CELE_Y73E7A.8 (Mucin-5AC) in Caenorhabditis elegans

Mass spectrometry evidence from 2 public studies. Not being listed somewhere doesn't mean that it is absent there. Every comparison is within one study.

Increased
- whole wild-type Caenorhabditis elegans worms grown on E. coli | metformin (100 mM) vs untreated, in wild-type worms | 1.5x (n=3)

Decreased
- 1-day-old adult Caenorhabditis elegans wild-type worms | cisplatin (300 ug/ml, 6 h) vs untreated | 5.2x (n=4)
- 1-day-old adult Caenorhabditis elegans sek-1 mutant worms | cisplatin (300 ug/ml, 6 h) vs untreated, in sek-1 mutants | 1.7x (n=4)